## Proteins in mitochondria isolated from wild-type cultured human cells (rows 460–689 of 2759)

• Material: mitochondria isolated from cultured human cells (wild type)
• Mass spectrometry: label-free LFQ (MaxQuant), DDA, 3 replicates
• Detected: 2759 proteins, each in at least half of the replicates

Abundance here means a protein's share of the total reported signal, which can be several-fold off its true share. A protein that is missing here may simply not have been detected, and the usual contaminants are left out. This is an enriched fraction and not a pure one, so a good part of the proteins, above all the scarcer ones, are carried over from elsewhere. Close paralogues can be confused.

| gene name | description | amount (%) |
| --- | --- | --- |
| CTNND1 | Catenin delta-1 | 0.043 |
| RPL17 | Large ribosomal subunit protein uL22 | 0.043 |
| RPL18 | Large ribosomal subunit protein eL18 | 0.042 |
| PRDX2 | Peroxiredoxin-2 | 0.042 |
| CYCS | Cytochrome c | 0.042 |
| EPB41 | Protein 4.1 | 0.042 |
| CHCHD4 | Mitochondrial intermembrane space import and assembly protein 40 | 0.041 |
| SDHC | Succinate dehydrogenase cytochrome b560 subunit, mitochondrial | 0.041 |
| NDUFB11 | NADH dehydrogenase [ubiquinone] 1 beta subcomplex subunit 11, mitochondrial | 0.041 |
| MRPL46 | Large ribosomal subunit protein mL46 | 0.041 |
| MTDH | Protein LYRIC | 0.04 |
| FDFT1 | Squalene synthase | 0.04 |
| ABCD3 | ATP-binding cassette sub-family D member 3 | 0.04 |
| ERP29 | Endoplasmic reticulum resident protein 29 | 0.04 |
| GFM1 | Elongation factor G, mitochondrial | 0.04 |
| EMC1 | ER membrane protein complex subunit 1 | 0.04 |
| YBX1 | Y-box-binding protein 1 | 0.04 |
| LYRM7 | Complex III assembly factor LYRM7 | 0.039 |
| ALDH4A1 | Delta-1-pyrroline-5-carboxylate dehydrogenase, mitochondrial | 0.039 |
| SF3B1 | Splicing factor 3B subunit 1 | 0.039 |
| FLOT1 | Flotillin-1 | 0.039 |
| NCL | Nucleolin | 0.039 |
| LMNB2 | Lamin-B2 | 0.039 |
| IVD | Isovaleryl-CoA dehydrogenase, mitochondrial | 0.039 |
| RPL19 | Large ribosomal subunit protein eL19 | 0.039 |
| FLOT2 | Flotillin-2 | 0.039 |
| ERLIN2 | Erlin-2 | 0.039 |
| KPNA2 | Importin subunit alpha-1 | 0.039 |
| RPL35A | Large ribosomal subunit protein eL33 | 0.039 |
| NDUFA10 | NADH dehydrogenase [ubiquinone] 1 alpha subcomplex subunit 10, mitochondrial | 0.038 |
| CNPY2 | Protein canopy homolog 2 | 0.038 |
| MRPS25 | Small ribosomal subunit protein mS25 | 0.038 |
| SLC12A2 | Solute carrier family 12 member 2 | 0.038 |
| NDUFS8 | NADH dehydrogenase [ubiquinone] iron-sulfur protein 8, mitochondrial | 0.038 |
| RPL15 | Large ribosomal subunit protein eL15 | 0.038 |
| BANF1 | Barrier-to-autointegration factor | 0.038 |
| TM9SF3 | Transmembrane 9 superfamily member 3 | 0.038 |
| SSR1 | Translocon-associated protein subunit alpha | 0.038 |
| CORO1C | Coronin-1C | 0.037 |
| RPS7 | Small ribosomal subunit protein eS7 | 0.037 |
| LMAN1 | Protein ERGIC-53 | 0.037 |
| CTNNB1 | Catenin beta-1 | 0.037 |
| SMC1A | Structural maintenance of chromosomes protein 1A | 0.037 |
| TST | Thiosulfate sulfurtransferase | 0.037 |
| NDUFS6 | NADH dehydrogenase [ubiquinone] iron-sulfur protein 6, mitochondrial | 0.037 |
| SSRP1 | FACT complex subunit SSRP1 | 0.037 |
| MRPL38 | Large ribosomal subunit protein mL38 | 0.037 |
| SCO1 | Protein SCO1 homolog, mitochondrial | 0.037 |
| GART | Trifunctional purine biosynthetic protein adenosine-3 | 0.037 |
| HNRNPF | Heterogeneous nuclear ribonucleoprotein F | 0.037 |
| RBBP4 | Histone-binding protein RBBP4 | 0.037 |
| HDLBP | Vigilin | 0.037 |
| DSG2 | Desmoglein-2 | 0.036 |
| DHX15 | ATP-dependent RNA helicase DHX15 | 0.036 |
| DAP3 | Small ribosomal subunit protein mS29 | 0.036 |
| OCIAD2 | OCIA domain-containing protein 2 | 0.036 |
| VAT1 | Synaptic vesicle membrane protein VAT-1 homolog | 0.036 |
| MRPS31 | Small ribosomal subunit protein mS31 | 0.036 |
| GDI2 | Rab GDP dissociation inhibitor beta | 0.036 |
| UBE2N/UBE2NL | Ubiquitin-conjugating enzyme E2 N | 0.036 |
| RPL14 | Large ribosomal subunit protein eL14 | 0.036 |
| CPVL | Probable serine carboxypeptidase CPVL | 0.036 |
| ACOT1 | Acyl-coenzyme A thioesterase 1 | 0.036 |
| HDHD5 | Haloacid dehalogenase-like hydrolase domain-containing 5 | 0.036 |
| MYO1C | Unconventional myosin-Ic | 0.036 |
| RPL26L1 | Ribosomal protein uL24-like | 0.036 |
| UCHL1 | Ubiquitin carboxyl-terminal hydrolase isozyme L1 | 0.036 |
| EIF4G1 | Eukaryotic translation initiation factor 4 gamma 1 | 0.036 |
| GLDC | Glycine dehydrogenase (decarboxylating), mitochondrial | 0.036 |
| MYBBP1A | Myb-binding protein 1A | 0.036 |
| RBMX | RNA-binding motif protein, X chromosome | 0.036 |
| AK3 | GTP:AMP phosphotransferase AK3, mitochondrial | 0.035 |
| APEX1 | DNA repair nuclease/redox regulator APEX1 | 0.035 |
| SMARCA5 | SWI/SNF-related matrix-associated actin-dependent regulator of chromatin subfamily A member 5 | 0.035 |
| MRPL9 | Large ribosomal subunit protein bL9m | 0.035 |
| ACSL3 | Fatty acid CoA ligase Acsl3 | 0.035 |
| RPS3A | Small ribosomal subunit protein eS1 | 0.035 |
| RPL32 | Large ribosomal subunit protein eL32 | 0.035 |
| POLRMT | DNA-directed RNA polymerase, mitochondrial | 0.035 |
| NUMA1 | Nuclear mitotic apparatus protein 1 | 0.035 |
| MRPS18B | Small ribosomal subunit protein mS40 | 0.035 |
| SLC25A24 | Mitochondrial adenyl nucleotide antiporter SLC25A24 | 0.035 |
| GNAI2 | Guanine nucleotide-binding protein G(i) subunit alpha-2 | 0.035 |
| RACGAP1 | Rac GTPase-activating protein 1 | 0.034 |
| EPHX1 | Epoxide hydrolase 1 | 0.034 |
| KIF5B | Kinesin-1 heavy chain | 0.034 |
| ATP5ME | ATP synthase F(0) complex subunit e, mitochondrial | 0.034 |
| CDK1 | Cyclin-dependent kinase 1 | 0.034 |
| NDUFV3 | NADH dehydrogenase [ubiquinone] flavoprotein 3, mitochondrial | 0.034 |
| RPL10 | Large ribosomal subunit protein uL16 | 0.034 |
| NDUFB10 | NADH dehydrogenase [ubiquinone] 1 beta subcomplex subunit 10 | 0.034 |
| ACSL4 | Long-chain-fatty-acid--CoA ligase 4 | 0.034 |
| RPL11 | Large ribosomal subunit protein uL5 | 0.034 |
| SRSF7 | Serine/arginine-rich splicing factor 7 | 0.034 |
| SCARB1 | Scavenger receptor class B member 1 | 0.034 |
| RPL24 | Large ribosomal subunit protein eL24 | 0.034 |
| ATP1B1 | Sodium/potassium-transporting ATPase subunit beta-1 | 0.034 |
| MIX23 | Protein MIX23 | 0.034 |
| RAB10 | Ras-related protein Rab-10 | 0.034 |
| YWHAQ | 14-3-3 protein theta | 0.034 |
| SOD1 | Superoxide dismutase [Cu-Zn] | 0.034 |
| EMD | Emerin | 0.034 |
| GCN1 | Stalled ribosome sensor GCN1 | 0.034 |
| COA3 | Cytochrome c oxidase assembly factor 3 homolog, mitochondrial | 0.034 |
| ACOT9 | Acyl-coenzyme A thioesterase 9, mitochondrial | 0.033 |
| RPS6 | Small ribosomal subunit protein eS6 | 0.033 |
| MRPS24 | Small ribosomal subunit protein uS3m | 0.033 |
| RPL13 | Large ribosomal subunit protein eL13 | 0.033 |
| RAB14 | Ras-related protein Rab-14 | 0.033 |
| SUPV3L1 | ATP-dependent RNA helicase SUPV3L1, mitochondrial | 0.033 |
| FHL1 | Four and a half LIM domains protein 1 | 0.033 |
| HMGA1 | High mobility group protein HMG-I/HMG-Y | 0.033 |
| RBM14 | RNA-binding protein 14 | 0.033 |
| CPT2 | Carnitine O-palmitoyltransferase 2, mitochondrial | 0.033 |
| ARF3/ARF1 | ADP-ribosylation factor 3 | 0.033 |
| ACAD9 | Complex I assembly factor ACAD9, mitochondrial | 0.032 |
| PYCR1 | Pyrroline-5-carboxylate reductase 1, mitochondrial | 0.032 |
| LGALS3BP | Galectin-3-binding protein | 0.032 |
| SRSF9 | Serine/arginine-rich splicing factor 9 | 0.032 |
| CARS2 | Probable cysteine--tRNA ligase, mitochondrial | 0.032 |
| DARS1 | Aspartate--tRNA ligase, cytoplasmic | 0.032 |
| MRPS5 | Small ribosomal subunit protein uS5m | 0.031 |
| SCRIB | Protein scribble homolog | 0.031 |
| EIF4A3 | Eukaryotic initiation factor 4A-III | 0.031 |
| RPL31 | Large ribosomal subunit protein eL31 | 0.031 |
| PLOD1 | Procollagen-lysine,2-oxoglutarate 5-dioxygenase 1 | 0.031 |
| SLC25A4 | ADP/ATP translocase 1 | 0.031 |
| NDUFAF4 | NADH dehydrogenase [ubiquinone] 1 alpha subcomplex assembly factor 4 | 0.031 |
| GSR | Glutathione reductase, mitochondrial | 0.031 |
| IDH3G | Isocitrate dehydrogenase [NAD] subunit gamma, mitochondrial | 0.031 |
| MMUT | Methylmalonyl-CoA mutase, mitochondrial | 0.031 |
| SCO2 | Protein SCO2 homolog, mitochondrial | 0.031 |
| MANF | Mesencephalic astrocyte-derived neurotrophic factor | 0.031 |
| CTSC | Dipeptidyl peptidase 1 | 0.031 |
| RAB2A/RAB2B | Ras-related protein Rab-2A | 0.031 |
| MRPS30 | Large ribosomal subunit protein mL65 | 0.031 |
| TMX1 | Thioredoxin-related transmembrane protein 1 | 0.031 |
| RPL9 | Large ribosomal subunit protein uL6 | 0.03 |
| LAMP2 | Lysosome-associated membrane glycoprotein 2 | 0.03 |
| RBM8A | RNA-binding protein 8A | 0.03 |
| EPRS1 | Bifunctional glutamate/proline--tRNA ligase | 0.03 |
| MRPL27 | Large ribosomal subunit protein bL27m | 0.03 |
| MMAB | Corrinoid adenosyltransferase MMAB | 0.03 |
| ALCAM | CD166 antigen | 0.03 |
| ATP5MG | ATP synthase F(0) complex subunit g, mitochondrial | 0.03 |
| MRPL39 | Large ribosomal subunit protein mL39 | 0.03 |
| MTPAP | Poly(A) RNA polymerase, mitochondrial | 0.03 |
| AGPS | Alkyldihydroxyacetonephosphate synthase, peroxisomal | 0.03 |
| G3BP1 | Ras GTPase-activating protein-binding protein 1 | 0.03 |
| PPT1 | Palmitoyl-protein thioesterase 1 | 0.03 |
| MYO1D | Unconventional myosin-Id | 0.03 |
| TOMM20 | Mitochondrial import receptor subunit TOM20 homolog | 0.03 |
| MRPL13 | Large ribosomal subunit protein uL13m | 0.03 |
| MOGS | Mannosyl-oligosaccharide glucosidase | 0.03 |
| FDXR | NADPH:adrenodoxin oxidoreductase, mitochondrial | 0.029 |
| SNRPD2 | Small nuclear ribonucleoprotein Sm D2 | 0.029 |
| SF3A1 | Splicing factor 3A subunit 1 | 0.029 |
| LIN7C | Protein lin-7 homolog C | 0.029 |
| ACLY | ATP-citrate synthase | 0.029 |
| NDUFS5 | NADH dehydrogenase [ubiquinone] iron-sulfur protein 5 | 0.029 |
| AKAP1 | A-kinase anchor protein 1, mitochondrial | 0.029 |
| MRPL40 | Large ribosomal subunit protein mL40 | 0.029 |
| NUP210 | Nuclear pore membrane glycoprotein 210 | 0.029 |
| U2AF2 | Splicing factor U2AF 65 kDa subunit | 0.029 |
| MRPL50 | Large ribosomal subunit protein mL50 | 0.029 |
| CYB5R1 | NADH-cytochrome b5 reductase 1 | 0.029 |
| CPD | Carboxypeptidase D | 0.029 |
| ALDH9A1 | 4-trimethylaminobutyraldehyde dehydrogenase | 0.028 |
| SEPTIN7 | Septin-7 | 0.028 |
| NFS1 | Cysteine desulfurase | 0.028 |
| KIF23 | Kinesin-like protein KIF23 | 0.028 |
| PTGES3 | Prostaglandin E synthase 3 | 0.028 |
| FAF2 | FAS-associated factor 2 | 0.028 |
| MRPL45 | Large ribosomal subunit protein mL45 | 0.028 |
| EEF1B2 | Elongation factor 1-beta | 0.028 |
| CORO7/PAM16 | Coronin-7 | 0.028 |
| TOR1AIP2 | Torsin-1A-interacting protein 2 | 0.028 |
| RPS18 | Small ribosomal subunit protein uS13 | 0.028 |
| BCS1L | Mitochondrial chaperone BCS1 | 0.028 |
| APMAP | Adipocyte plasma membrane-associated protein | 0.028 |
| RPL27 | Large ribosomal subunit protein eL27 | 0.028 |
| TPM3 | Tropomyosin alpha-3 chain | 0.028 |
| PPA1 | Inorganic pyrophosphatase | 0.028 |
| MDC1 | Mediator of DNA damage checkpoint protein 1 | 0.028 |
| SRPRA | Signal recognition particle receptor subunit alpha | 0.027 |
| FBL | rRNA 2'-O-methyltransferase fibrillarin | 0.027 |
| DDX1 | ATP-dependent RNA helicase DDX1 | 0.027 |
| RCN2 | Reticulocalbin-2 | 0.027 |
| AASS | Alpha-aminoadipic semialdehyde synthase, mitochondrial | 0.027 |
| TUBB2B | Tubulin beta-2B chain | 0.027 |
| MRPL53 | Large ribosomal subunit protein mL53 | 0.027 |
| U2AF1 | Splicing factor U2AF 35 kDa subunit | 0.027 |
| ADAR | Double-stranded RNA-specific adenosine deaminase | 0.027 |
| FECH | Ferrochelatase, mitochondrial | 0.027 |
| CRTAP | Cartilage-associated protein | 0.027 |
| SF3B2 | Splicing factor 3B subunit 2 | 0.027 |
| NDUFA3 | NADH dehydrogenase [ubiquinone] 1 alpha subcomplex subunit 3 | 0.027 |
| VARS1 | Valine--tRNA ligase | 0.027 |
| ABHD10 | Palmitoyl-protein thioesterase ABHD10, mitochondrial | 0.027 |
| CAPZA1 | F-actin-capping protein subunit alpha-1 | 0.027 |
| DNASE2 | Deoxyribonuclease-2-alpha | 0.026 |
| MRPL11 | Large ribosomal subunit protein uL11m | 0.026 |
| UBA1 | Ubiquitin-like modifier-activating enzyme 1 | 0.026 |
| MCAT | Malonyl-CoA-acyl carrier protein transacylase, mitochondrial | 0.026 |
| DIABLO | Diablo IAP-binding mitochondrial protein | 0.026 |
| LAMC1 | Laminin subunit gamma-1 | 0.026 |
| ERO1A | ERO1-like protein alpha | 0.026 |
| RPL18A | Large ribosomal subunit protein eL20 | 0.026 |
| ETFDH | Electron transfer flavoprotein-ubiquinone oxidoreductase, mitochondrial | 0.026 |
| HIBCH | 3-hydroxyisobutyryl-CoA hydrolase, mitochondrial | 0.026 |
| CADM1 | Cell adhesion molecule 1 | 0.026 |
| HDAC2 | Histone deacetylase 2 | 0.026 |
| FEN1 | Flap endonuclease 1 | 0.026 |
| HARS2 | Histidine--tRNA ligase, mitochondrial | 0.026 |
| STX7 | Syntaxin-7 | 0.026 |
| PACSIN2 | Protein kinase C and casein kinase substrate in neurons protein 2 | 0.026 |
| UTRN | Utrophin | 0.026 |
| NDRG1 | Protein NDRG1 | 0.026 |
| POR | NADPH--cytochrome P450 reductase | 0.026 |
| JUP | Junction plakoglobin | 0.026 |
| DNM2 | Dynamin-2 | 0.026 |
| SARNP | SAP domain-containing ribonucleoprotein | 0.026 |
| ELAC2 | Zinc phosphodiesterase ELAC protein 2 | 0.026 |
| CNP | 2',3'-cyclic-nucleotide 3'-phosphodiesterase | 0.025 |
| ALDH3A2 | Aldehyde dehydrogenase family 3 member A2 | 0.025 |
| TMEM43 | Transmembrane protein 43 | 0.025 |
| MRPL41 | Large ribosomal subunit protein mL41 | 0.025 |
| NDUFA6 | NADH dehydrogenase [ubiquinone] 1 alpha subcomplex subunit 6 | 0.025 |
| MACF1 | Microtubule-actin cross-linking factor 1, isoforms 1/2/3/4/5 | 0.025 |
| PALS2 | Protein PALS2 | 0.025 |